oxoglutarate dehydrogenase (succinyl-transferring) (LOC100383847) in Zea mays

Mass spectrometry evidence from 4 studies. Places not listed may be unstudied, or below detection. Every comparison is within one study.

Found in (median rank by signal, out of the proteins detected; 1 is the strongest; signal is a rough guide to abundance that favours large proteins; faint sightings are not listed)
• root  rank 410 of 1000 (2 studies, 360 to 460)
• root (Zea mays with Herbaspirillum seropedicae)  rank 440 of 1000 (1 study)
• leaf  rank 930 of 1500 (3 studies, 310 to 980)